Whole-cell proteome of human TEX acute myeloid leukemia cells (rows 1–259 of 6752)

TEX is a human acute myeloid leukemia cell line that keeps stem-cell-like features and serves as a model for leukemic stem cells. The cells were lysed whole and digested with trypsin. The material pools untreated cells with cells exposed to the CDK8/CDK19 kinase inhibitors RVU120 or CCT251921 for 3 to 72 hours, because these samples were combined by isobaric labelling before measurement.

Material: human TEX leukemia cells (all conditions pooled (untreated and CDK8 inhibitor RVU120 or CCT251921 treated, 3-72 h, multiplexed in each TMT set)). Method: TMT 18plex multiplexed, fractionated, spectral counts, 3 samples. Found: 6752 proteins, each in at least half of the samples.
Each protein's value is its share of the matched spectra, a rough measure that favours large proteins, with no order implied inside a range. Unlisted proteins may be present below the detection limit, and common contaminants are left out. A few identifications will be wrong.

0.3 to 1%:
Actin, cytoplasmic 1 (ACTB/ACTG1) [P60709]; Heat shock protein HSP 90-beta (HSP90AB1/HSP90AB3P) [P08238]; Heat shock cognate 71 kDa protein (HSPA8) [P11142].

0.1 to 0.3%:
ATP-citrate synthase (ACLY) [P53396]; Alpha-actinin-1 (ACTN1) [P12814]; Alpha-actinin-4 (ACTN4) [O43707]; Neuroblast differentiation-associated protein AHNAK (AHNAK) [Q09666]; Fructose-bisphosphate aldolase A (ALDOA) [P04075]; Aminopeptidase N (ANPEP) [P15144]; ATP synthase F(1) complex subunit alpha, mitochondrial (ATP5F1A) [P25705]; ATP synthase F(1) complex subunit beta, mitochondrial (ATP5F1B) [P06576]; Multifunctional protein CAD (CAD/CPS1) [P27708]; Calreticulin (CALR) [P27797]; Catalase (CAT) [P04040]; T-complex protein 1 subunit beta (CCT2) [P78371]; T-complex protein 1 subunit theta (CCT8) [P50990]; Chromodomain-helicase-DNA-binding protein 4 (CHD4) [Q14839].
Clathrin heavy chain 1 (CLTC) [Q00610]; Coronin-1A (CORO1A) [P31146]; ATP-dependent RNA helicase A (DHX9) [Q08211]; Protein diaphanous homolog 1 (DIAPH1) [O60610]; Dedicator of cytokinesis protein 2 (DOCK2) [Q92608]; Cytoplasmic dynein 1 heavy chain 1 (DYNC1H1) [Q14204]; Elongation factor 1-alpha 1 (EEF1A1/EEF1A1P5) [P68104]; Elongation factor 2 (EEF2) [P13639]; Eukaryotic translation initiation factor 3 subunit A (EIF3A) [Q14152]; Eukaryotic initiation factor 4A-I (EIF4A1) [P60842]; Alpha-enolase (ENO1) [P06733]; Bifunctional glutamate/proline--tRNA ligase (EPRS1) [P07814]; Fatty acid synthase (FASN) [P49327]; Filamin-A (FLNA) [P21333].
Fascin (FSCN1) [Q16658]; Neutral alpha-glucosidase AB (GANAB) [Q14697]; Stalled ribosome sensor GCN1 (GCN1) [Q92616]; Histone H2B type 1-K (H2BC12/H2BC4) [O60814]; Histone H4 (H4C1) [P62805]; Heterogeneous nuclear ribonucleoprotein A1 (HNRNPA1/HNRNPA1L2) [P09651]; Heterogeneous nuclear ribonucleoproteins A2/B1 (HNRNPA2B1) [P22626]; Heterogeneous nuclear ribonucleoprotein K (HNRNPK) [P61978]; Heterogeneous nuclear ribonucleoprotein M (HNRNPM) [P52272]; Heterogeneous nuclear ribonucleoprotein U (HNRNPU) [Q00839]; Heat shock protein HSP 90-alpha (HSP90AA1/HSP90AA2P/HSP90AA5P) [P07900]; Endoplasmin (HSP90B1/HSP90B2P) [P14625]; Heat shock 70 kDa protein 4 (HSPA4) [P34932]; Endoplasmic reticulum chaperone BiP (HSPA5) [P11021].
Stress-70 protein, mitochondrial (HSPA9) [P38646]; 60 kDa heat shock protein, mitochondrial (HSPD1) [P10809]; Interleukin enhancer-binding factor 3 (ILF3) [Q12906]; Ras GTPase-activating-like protein IQGAP1 (IQGAP1) [P46940]; Plastin-2 (LCP1/PLS1) [P13796]; L-lactate dehydrogenase B chain (LDHB) [P07195]; Lamin-B1 (LMNB1) [P20700]; Leucine-rich PPR motif-containing protein, mitochondrial (LRPPRC/PNPLA8) [P42704]; Myeloperoxidase (MPO) [P05164]; C-1-tetrahydrofolate synthase, cytoplasmic (MTHFD1) [P11586]; Non-POU domain-containing octamer-binding protein (NONO) [Q15233]; Nucleophosmin (NPM1) [P06748]; Nuclear mitotic apparatus protein 1 (NUMA1) [Q14980]; Protein disulfide-isomerase (P4HB) [P07237].
Poly [ADP-ribose] polymerase 1 (PARP1) [P09874]; Protein disulfide-isomerase A3 (PDIA3) [P30101]; Profilin-1 (PFN1) [P07737]; Phosphoglycerate kinase 1 (PGK1) [P00558]; Pyruvate kinase PKM (PKM/PKLR) [P14618]; Plectin (PLEC) [Q15149]; Peptidyl-prolyl cis-trans isomerase A-like 4E (PPIAL4E/PPIAL4H/PPIAL4C/…) [A0A075B759]; DNA-dependent protein kinase catalytic subunit (PRKDC) [P78527]; Pre-mRNA-processing-splicing factor 8 (PRPF8) [Q6P2Q9]; Glycogen phosphorylase, liver form (PYGL) [P06737]; E3 SUMO-protein ligase RanBP2 (RANBP2) [P49792]; Splicing factor 3B subunit 1 (SF3B1) [O75533]; Splicing factor, proline- and glutamine-rich (SFPQ) [P23246]; Structural maintenance of chromosomes protein 1A (SMC1A) [Q14683].
U5 small nuclear ribonucleoprotein 200 kDa helicase (SNRNP200) [O75643]; Spectrin alpha chain, non-erythrocytic 1 (SPTAN1) [Q13813]; Stress-induced-phosphoprotein 1 (STIP1) [P31948]; Talin-1 (TLN1) [Q9Y490]; Transmembrane protease serine 13 (TMPRSS13) [Q9BYE2]; DNA topoisomerase 2-beta (TOP2B) [Q02880]; Nucleoprotein TPR (TPR) [P12270]; Tubulin alpha-1B chain (TUBA1B/TUBA4B) [P68363]; Tubulin beta-4B chain (TUBB4B/TUBB8) [P68371]; Polyubiquitin-B (UBB/UBC/RPS27A) [P0CG47]; Vinculin (VCL) [P18206]; Transitional endoplasmic reticulum ATPase (VCP) [P55072]; Vimentin (VIM/INA) [P08670]; 14-3-3 protein epsilon (YWHAE) [P62258].

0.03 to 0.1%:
Alanine--tRNA ligase, cytoplasmic (AARS1) [P49588]; Aconitate hydratase, mitochondrial (ACO2) [Q99798]; Actin-related protein 3 (ACTR3) [P61158]; AP-1 complex subunit beta-1 (AP1B1) [Q10567]; RNA helicase aquarius (AQR) [O60306]; Rho GDP-dissociation inhibitor 2 (ARHGDIB) [P52566]; Bifunctional purine biosynthesis protein ATIC (ATIC) [P31939]; Cullin-associated NEDD8-dissociated protein 1 (CAND1) [Q86VP6]; Calnexin (CANX) [P27824]; Adenylyl cyclase-associated protein 2 (CAP2/CAP1) [P40123]; F-actin-capping protein subunit beta (CAPZB) [P47756]; T-complex protein 1 subunit gamma (CCT3) [P49368]; T-complex protein 1 subunit delta (CCT4) [P50991]; T-complex protein 1 subunit epsilon (CCT5) [P48643]; T-complex protein 1 subunit eta (CCT7) [Q99832]; Cofilin-1 (CFL1) [P23528]; Cytoskeleton-associated protein 5 (CKAP5) [Q14008]; CCR4-NOT transcription complex subunit 1 (CNOT1) [A5YKK6]; Coatomer subunit alpha (COPA) [P53621]; Coatomer subunit beta (COPB1) [P53618]; Coatomer subunit beta' (COPB2) [P35606]; Exportin-2 (CSE1L) [P55060]; Aspartate--tRNA ligase, cytoplasmic (DARS1) [P14868].
DNA damage-binding protein 1 (DDB1) [Q16531]; ATP-dependent RNA helicase DDX1 (DDX1) [Q92499]; Probable ATP-dependent RNA helicase DDX17 (DDX17) [Q92841]; Nucleolar RNA helicase 2 (DDX21) [Q9NR30]; Spliceosome RNA helicase DDX39B (DDX39B) [Q13838]; Probable ATP-dependent RNA helicase DDX46 (DDX46) [Q7L014]; Probable ATP-dependent RNA helicase DDX5 (DDX5) [P17844]; ATP-dependent RNA helicase DHX15 (DHX15) [O43143]; Dynamin-2 (DNM2) [P50570]; DNA (cytosine-5)-methyltransferase 1 (DNMT1) [P26358]; 116 kDa U5 small nuclear ribonucleoprotein component (EFTUD2) [Q15029]; Eukaryotic translation initiation factor 3 subunit B (EIF3B) [P55884]; Eukaryotic translation initiation factor 3 subunit C-like protein (EIF3CL/EIF3C) [B5ME19]; Eukaryotic translation initiation factor 5A-1 (EIF5A/EIF5AL1) [P63241]; Eukaryotic translation initiation factor 5B (EIF5B) [O60841]; Ena/VASP-like protein (EVL) [Q9UI08]; Peptidyl-prolyl cis-trans isomerase FKBP4 (FKBP4) [Q02790]; Filamin-B (FLNB) [O75369]; Far upstream element-binding protein 1 (FUBP1) [Q96AE4]; RNA-binding protein FUS (FUS) [P35637]; Trifunctional purine biosynthetic protein adenosine-3 (GART) [P22102]; Rab GDP dissociation inhibitor beta (GDI2) [P50395]; Glutamate dehydrogenase 1, mitochondrial (GLUD1/GLUD2) [P00367].
Golgin subfamily B member 1 (GOLGB1) [Q14789]; Glucose-6-phosphate isomerase (GPI) [P06744]; Glutathione S-transferase P (GSTP1) [P09211]; General transcription factor II-I (GTF2I/GTF2IRD2B/GTF2IRD2) [P78347]; Histone H1.4 (H1-4) [P10412]; Histone H1.5 (H1-5) [P16401]; Histone H3.1 (H3C1/H3-4/H3-5) [P68431]; Trifunctional enzyme subunit alpha, mitochondrial (HADHA) [P40939]; Vigilin (HDLBP) [Q00341]; Hexokinase-2 (HK2/HK3/HKDC1) [P52789]; High mobility group protein B1-like 1 (HMGB1P1/HMGB1) [B2RPK0]; Heterogeneous nuclear ribonucleoproteins C1/C2 (HNRNPC/RALYL) [P07910]; Heterogeneous nuclear ribonucleoprotein D0 (HNRNPD) [Q14103]; Heterogeneous nuclear ribonucleoprotein F (HNRNPF) [P52597]; Heterogeneous nuclear ribonucleoprotein H (HNRNPH1) [P31943]; Heterogeneous nuclear ribonucleoprotein L (HNRNPL) [P14866]; Heterogeneous nuclear ribonucleoprotein U-like protein 2 (HNRNPUL2) [Q1KMD3]; Peroxisomal multifunctional enzyme type 2 (HSD17B4) [P51659]; Heat shock protein beta-1 (HSPB1) [P04792]; 10 kDa heat shock protein, mitochondrial (HSPE1) [P61604]; E3 ubiquitin-protein ligase HUWE1 (HUWE1) [Q7Z6Z7]; Hypoxia up-regulated protein 1 (HYOU1) [Q9Y4L1]; Isoleucine--tRNA ligase, cytoplasmic (IARS1) [P41252].
Isocitrate dehydrogenase [NADP], mitochondrial (IDH2) [P48735]; MICOS complex subunit MIC60 (IMMT) [Q16891]; Inosine-5'-monophosphate dehydrogenase 2 (IMPDH2) [P12268]; Phosphatidylinositol 3,4,5-trisphosphate 5-phosphatase 1 (INPP5D) [Q92835]; Ras GTPase-activating-like protein IQGAP2 (IQGAP2) [Q13576]; Lysine--tRNA ligase (KARS1) [Q15046]; Far upstream element-binding protein 2 (KHSRP) [Q92945]; Kinesin-1 heavy chain (KIF5B) [P33176]; Importin subunit beta-1 (KPNB1) [Q14974]; Kinectin (KTN1) [Q86UP2]; Leucine--tRNA ligase, cytoplasmic (LARS1) [Q9P2J5]; L-lactate dehydrogenase A chain (LDHA/LDHC/LDHAL6A) [P00338]; Lamin-B2 (LMNB2) [Q03252]; Lon protease homolog, mitochondrial (LONP1) [P36776]; DNA replication licensing factor MCM2 (MCM2) [P49736]; DNA replication licensing factor MCM3 (MCM3) [P25205]; DNA replication licensing factor MCM4 (MCM4/MCM8) [P33991]; DNA replication licensing factor MCM5 (MCM5) [P33992]; DNA replication licensing factor MCM6 (MCM6) [Q14566]; DNA replication licensing factor MCM7 (MCM7) [P33993]; Malate dehydrogenase, mitochondrial (MDH2) [P40926]; Midasin (MDN1) [Q9NU22]; Proliferation marker protein Ki-67 (MKI67) [P46013].
Myb-binding protein 1A (MYBBP1A) [Q9BQG0]; E3 ubiquitin-protein ligase MYCBP2 (MYCBP2) [O75592]; Unconventional myosin-XVIIIa (MYO18A) [Q92614]; Unconventional myosin-If (MYO1F) [O00160]; Unconventional myosin-Ig (MYO1G) [B0I1T2]; N-alpha-acetyltransferase 15, NatA auxiliary subunit (NAA15) [Q9BXJ9]; Nuclear autoantigenic sperm protein (NASP) [P49321]; Nucleolar protein 56 (NOP56) [O00567]; Nuclear pore membrane glycoprotein 210 (NUP210) [Q8TEM1]; Nuclear pore complex protein Nup93 (NUP93) [Q8N1F7]; Proliferation-associated protein 2G4 (PA2G4) [Q9UQ80]; Polyadenylate-binding protein 1 (PABPC1/PABPC1L/PABPC5/…) [P11940]; Serine/threonine-protein kinase PAK 2 (PAK2) [Q13177]; Protein RRP5 homolog (PDCD11) [Q14690]; Programmed cell death 6-interacting protein (PDCD6IP) [Q8WUM4]; Protein disulfide-isomerase A4 (PDIA4) [P13667]; Sister chromatid cohesion protein PDS5 homolog A (PDS5A) [Q29RF7]; ATP-dependent 6-phosphofructokinase, platelet type (PFKP) [Q01813]; DNA-directed RNA polymerase II subunit RPB1 (POLR2A) [P24928]; Peptidyl-prolyl cis-trans isomerase B (PPIB) [P23284]; Peroxiredoxin-2 (PRDX2/PRDX1) [P32119]; Glucosidase 2 subunit beta (PRKCSH) [P14314]; Prosaposin (PSAP) [P07602].
Proteasome activator complex subunit 1 (PSME1) [Q06323]; Receptor-type tyrosine-protein phosphatase C (PTPRC) [P08575]; Glutamine--tRNA ligase (QARS1) [P47897]; E3 ubiquitin-protein ligase RNF213 (RNF213) [Q63HN8]; Large ribosomal subunit protein uL3 (RPL3/RPL3L) [P39023]; Large ribosomal subunit protein uL18 (RPL5) [P46777]; Large ribosomal subunit protein P2 (RPLP2) [P05387]; Dolichyl-diphosphooligosaccharide--protein glycosyltransferase subunit 1 (RPN1) [P04843]; Small ribosomal subunit protein uS5 (RPS2) [P15880]; Small ribosomal subunit protein uS3 (RPS3) [P23396]; Small ribosomal subunit protein eS1 (RPS3A) [P61247]; Small ribosomal subunit protein uS2 (RPSA) [P08865]; Ribosome-binding protein 1 (RRBP1) [Q9P2E9]; SERPINE1 mRNA-binding protein 1 (SERBP1) [Q8NC51]; Leukocyte elastase inhibitor (SERPINB1/SERPINB9) [P30740]; Splicing factor 3A subunit 1 (SF3A1) [Q15459]; Splicing factor 3B subunit 2 (SF3B2) [Q13435]; Splicing factor 3B subunit 3 (SF3B3) [Q15393]; SWI/SNF-related matrix-associated actin-dependent regulator of chromatin subfamily A member 5 (SMARCA5/SMARCA1) [O60264]; SWI/SNF complex subunit SMARCC1 (SMARCC1) [Q92922]; Structural maintenance of chromosomes protein 2 (SMC2) [O95347]; Structural maintenance of chromosomes protein 3 (SMC3) [Q9UQE7]; Structural maintenance of chromosomes protein 4 (SMC4) [Q9NTJ3].
Structural maintenance of chromosomes flexible hinge domain-containing protein 1 (SMCHD1) [A6NHR9]; Staphylococcal nuclease domain-containing protein 1 (SND1) [Q7KZF4]; Serine/arginine-rich splicing factor 1 (SRSF1) [Q07955]; Stabilin-1 (STAB1) [Q9NY15]; Serine/threonine-protein kinase 10 (STK10) [O94804]; FACT complex subunit SPT16 (SUPT16H) [Q9Y5B9]; Heterogeneous nuclear ribonucleoprotein Q (SYNCRIP) [O60506]; Transgelin-2 (TAGLN2/TAGLN3) [P37802]; Transaldolase (TALDO1) [P37837]; Threonine--tRNA ligase 1, cytoplasmic (TARS1) [P26639]; Transcription elongation regulator 1 (TCERG1/TCERG1L) [O14776]; Transferrin receptor protein 1 (TFRC) [P02786]; Transketolase (TKT) [P29401]; DNA topoisomerase 1 (TOP1/TOP1MT) [P11387]; DNA topoisomerase 2-alpha (TOP2A) [P11388]; Triosephosphate isomerase (TPI1) [P60174]; Tropomyosin alpha-4 chain (TPM4) [P67936]; Tripeptidyl-peptidase 2 (TPP2) [P29144]; Transcription intermediary factor 1-beta (TRIM28) [Q13263]; Transformation/transcription domain-associated protein (TRRAP) [Q9Y4A5]; Elongation factor Tu, mitochondrial (TUFM) [P49411]; Ubiquitin-like modifier-activating enzyme 1 (UBA1) [P22314]; E3 ubiquitin-protein ligase UBR4 (UBR4) [Q5T4S7].
UDP-glucose:glycoprotein glucosyltransferase 1 (UGGT1) [Q9NYU2]; Regulator of nonsense transcripts 1 (UPF1) [Q92900]; Valine--tRNA ligase (VARS1) [P26640]; Vasodilator-stimulated phosphoprotein (VASP) [P50552]; Intermembrane lipid transfer protein VPS13C (VPS13C) [Q709C8]; Exportin-1 (XPO1) [O14980]; X-ray repair cross-complementing protein 5 (XRCC5) [P13010]; X-ray repair cross-complementing protein 6 (XRCC6) [P12956]; Tyrosine--tRNA ligase, cytoplasmic (YARS1) [P54577]; Y-box-binding protein 1 (YBX1/YBX2) [P67809]; 14-3-3 protein zeta/delta (YWHAZ) [P63104].

Cytoskeletal proteins, chaperones and glycolytic enzymes dominate the top of the list, as expected for a proliferating cell line. Myeloid markers such as myeloperoxidase and aminopeptidase N (CD13), together with the leukocyte protein plastin-2, rank among the most abundant proteins and fit the leukemic origin. Values are each protein's share of all assigned spectra, not absolute amounts. Ranking by spectral counts favours very large proteins such as DNA-PKcs, dynein heavy chain, AHNAK and plectin.